== Neurospora crassa Small ribosomal subunit protein eS21 (crp-7) ==

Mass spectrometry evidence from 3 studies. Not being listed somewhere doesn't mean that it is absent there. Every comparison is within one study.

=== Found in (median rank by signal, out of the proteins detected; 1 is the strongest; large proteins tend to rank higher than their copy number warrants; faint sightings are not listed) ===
cultured cells  rank 440 of 3200 (2 studies, 350 to 520)
mycelium  rank 530 of 3600 (1 study)
conidia  rank 570 of 3600 (1 study)